# LOC100738684 – Malignant T-cell-amplified sequence in Sus scrofa [A0A286ZJU5]

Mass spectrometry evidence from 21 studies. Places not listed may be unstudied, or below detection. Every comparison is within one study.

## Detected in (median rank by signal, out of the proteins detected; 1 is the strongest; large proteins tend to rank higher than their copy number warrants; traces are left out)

• pancreas [#900 of 6000 (1 study)]
• sperm [#530 of 1800 (1 study)]
• liver [#1200 of 5600 (1 study)]
• caudate nucleus [#1200 of 5100 (1 study)]
• lung [#910 of 2800 (2 studies, 360 to 1400)]
• pituitary gland [#1400 of 6400 (1 study)]
• sperm [#750 of 1700 (1 study)]
• skeletal muscle [#1000 of 3000 (1 study)]
• cerebral cortex [#1400 of 4600 (1 study)]
• artery [#1100 of 2100 (1 study)]
• stomach pylorus [#1300 of 3000 (1 study)]
• airway leukocytes [#1200 of 2400 (1 study)]
• IPEC-J2 cells [#1100 of 2000 (1 study)]
• heart [#1200 of 2400 (1 study)]
• breast [#1200 of 2200 (1 study)]
• lung [#1700 of 4200 (2 studies, 1400 to 2100)]
• IPEC-J2 cells (Sus scrofa with Salmonella enterica) [#1200 of 2100 (1 study)]
• anterior pituitary cells [#2200 of 6400 (1 study)]
• granulosa cells [#1800 of 4300 (1 study)]
• endometrium [#2100 of 5100 (1 study)]
• heart left ventricle [#1800 of 3500 (1 study)]
• kidney [#1900 of 3300 (1 study)]
• lung lower lobe [#1900 of 3200 (1 study)]
• lung upper lobe [#1900 of 2900 (1 study)]